GP2 (Pancreatic secretory granule membrane major glycoprotein GP2) in Homo sapiens

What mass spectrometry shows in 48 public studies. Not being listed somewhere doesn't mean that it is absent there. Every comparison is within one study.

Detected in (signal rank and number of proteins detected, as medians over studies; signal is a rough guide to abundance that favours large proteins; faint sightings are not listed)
exocrine pancreas	no. 16 of 5800 (2 studies, 7 to 24)
municipal wastewater influent (microbial community with Homo sapiens)	no. 20 of 9000 (1 study)
feces (microbial community with Homo sapiens)	no. 23 of 500 (4 studies, 5 to 59)
pancreas	no. 73 of 2600 (7 studies, 54 to 570)
feces	no. 48 of 610 (1 study)
stool	no. 40 of 370 (1 study)
pancreatic islets	no. 190 of 4700 (3 studies, 75 to 220)
gut microbiome (microbial community with Homo sapiens)	no. 110 of 790 (1 study)
exocrine pancreas parenchyma	no. 210 of 2500 (1 study)
amniotic fluid	no. 430 of 1800 (1 study)
pancreatic tumor	no. 980 of 8200 (2 studies, 530 to 1400)
urine	no. 580 of 2000 (5 studies, 150 to 920)
sperm	no. 1100 of 5000 (3 studies, 790 to 3200)
bronchoalveolar lavage fluid	no. 720 of 2000 (1 study)
semen	no. 720 of 1300 (2 studies, 290 to 1200)
blood serum	no. 780 of 1300 (1 study)
nasal mucosa	no. 1500 of 4000 (1 study)
prostate	no. 1400 of 2500 (1 study)
pancreatic stroma	no. 1400 of 2000 (1 study)
choroid plexus organoids	no. 3300 of 6300 (1 study)
colon	no. 3200 of 4800 (1 study)
mammary xenograft tumor (Homo sapiens with Mus musculus)	no. 4700 of 8100 (1 study)
lung	no. 5400 of 8800 (1 study)

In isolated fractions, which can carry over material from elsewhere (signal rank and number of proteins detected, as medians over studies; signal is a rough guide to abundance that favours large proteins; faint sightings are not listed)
amniotic fluid, extracellular vesicles	no. 85 of 3400 (3 studies, 73 to 170)
feces, insoluble pellet (microbial community with Homo sapiens)	no. 14 of 67 (1 study)
wastewater, soluble fraction (Homo sapiens with Sus scrofa with Gallus gallus with Bos taurus with Rattus norvegicus with Mus musculus)	no. 53 of 620 (1 study)
seminal plasma, extracellular vesicles	no. 440 of 2200 (1 study)

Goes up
day 59 duct-like organoids vs day 13 pancreatic progenitors, in pancreatic cells differentiated in vitro from human embryonic stem cell line HUES8: 5.7-fold (n=3)

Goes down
term vs second trimester gestation, in extracellular vesicles isolated from human amniotic fluid: 3.8-fold (n=6)
doxycycline-induced EWSR1-FLI1 knockdown vs untreated, in human EW-7 Ewing sarcoma cells with doxycycline-inducible EWSR1-FLI1 shRNA: 1.6-fold (n=3)
neoplastic parenchyma vs histologically healthy acinar parenchyma, in microdissected parenchymal regions of pancreas from pancreatic ductal adenocarcinoma patients: 28-fold (n=9)
pancreatoblastoma vs normal, in formalin-fixed paraffin-embedded pancreas tissue from people: 8.4-fold (n=9)
pancreatic ductal adenocarcinoma vs normal, in formalin-fixed paraffin-embedded pancreas tissue from people: 70-fold (n=9)

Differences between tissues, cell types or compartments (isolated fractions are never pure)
ductal organoids vs exocrine tissue, in Homo sapiens: 45-fold lower (n=2)
islets vs exocrine tissue, non-pregnant, in Homo sapiens: 9-fold lower (n=6)